**Saccharomyces cerevisiae RVS167 Reduced viability upon starvation protein 167**

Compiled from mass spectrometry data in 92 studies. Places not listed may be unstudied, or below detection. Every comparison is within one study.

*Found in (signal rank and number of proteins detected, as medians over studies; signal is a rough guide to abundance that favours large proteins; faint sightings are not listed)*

cultured cells | rank 670 of 3000 (82 studies, middle half 560 to 910)
colonies | rank 640 of 2500 (1 study)
meiotic cells | rank 760 of 2600 (1 study)

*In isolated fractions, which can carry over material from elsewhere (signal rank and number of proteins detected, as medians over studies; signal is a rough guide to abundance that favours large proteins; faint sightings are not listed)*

cultured cells, 78,000 g pellet | rank 310 of 2800 (1 study)
cultured cells, 24,000 g pellet | rank 590 of 3400 (1 study)
cultured cells, nucleus | rank 590 of 3400 (1 study)
cultured cells, soluble fraction | rank 480 of 2100 (1 study)
cultured cells, cytosol | rank 570 of 2600 (1 study)
cultured cells, insoluble fraction | rank 620 of 3000 (2 studies, 440 to 800)
cultured cells, 12,000 g pellet | rank 720 of 3600 (1 study)
cultured cells, crude membranes | rank 750 of 3500 (1 study)
cultured cells, ER membranes, Rtn1 immunoisolation | rank 650 of 2300 (1 study)
cultured cells, chromatin | rank 1000 of 4300 (2 studies, 740 to 1200)
cultured cells, 6,000 g pellet | rank 970 of 4000 (1 study)
cultured cells, mitochondria | rank 960 of 3300 (2 studies, 760 to 1200)
cultured cells, 1,000 g pellet | rank 1100 of 3900 (1 study)

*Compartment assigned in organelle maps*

actin-associated | yeast cells
actin cytoskeleton | yeast cells

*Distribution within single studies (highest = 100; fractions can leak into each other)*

fractions of cultured cells: ER membranes, Rtn1 immunoisolation 100, crude membranes 68, whole 49, carbonate-washed membranes 43
fractions of cultured cells: 100 kDa filter retentate 100, 30 kDa filter retentate 26, 50 kDa filter retentate 18
fractions of cultured cells: 78,000 g pellet 100, cytosol 58, 24,000 g pellet 52, 12,000 g pellet 50, down to 1,000 g pellet 37

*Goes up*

tunicamycin (4 h) vs untreated — wild-type Saccharomyces cerevisiae cells grown in SCD medium — 1.5× (n=4)
0.45 mM H2O2 (15 min) vs untreated, monosome fraction — sucrose gradient fractions of formaldehyde-crosslinked cytoplasmic extracts from Saccharomyces cerevisiae BY4741 cells — 2.2× (n=4)
10 mM 3-AT (15 min) vs untreated, monosome fraction — sucrose gradient fractions of formaldehyde-crosslinked cytoplasmic extracts from Saccharomyces cerevisiae BY4741 cells — 1.9× (n=4)
8 mM DTT (2 h) vs untreated — whole-cell homogenate of Saccharomyces cerevisiae (strain SSY122) cells grown in SCD medium — 1.6× (n=3)
2 ug/ml tunicamycin (3 h) vs untreated — whole-cell homogenate of Saccharomyces cerevisiae (strain SSY122) cells grown in SCD medium — 1.6× (n=3)

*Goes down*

46 °C for 30 min vs 25 °C — soluble fraction of Saccharomyces cerevisiae cultures — 5.6× (n=3)
42 °C for 60 min vs 25 °C, wild type — Saccharomyces cerevisiae cells — 2.3× (n=3)
42 °C for 60 min vs 25 °C, Hsf1-depleted Msn2/4-deleted cells — Saccharomyces cerevisiae cells — 2.1× (n=3)

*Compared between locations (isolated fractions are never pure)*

Elo3-isolated ER membranes vs whole cell lysate — Saccharomyces cerevisiae cells expressing Elo3 bait grown in SCD complete medium — 1.4× higher (n=3)
Rtn1-isolated ER membranes vs whole cell lysate — Saccharomyces cerevisiae cells expressing Rtn1 bait grown in SCD complete medium — 1.4× higher (n=3)

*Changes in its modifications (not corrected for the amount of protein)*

S11 phosphorylation (P39743): nitrogen starvation vs exponential growth, wild type — Saccharomyces cerevisiae wild-type cells grown in synthetic dextrose complete medium — 1.7× higher (n=6)
T271 phosphorylation (P39743): 8 days of starvation vs exponential growth, both untreated — Saccharomyces cerevisiae cells grown in SD medium — quantified only in day 8 untreated (n=3)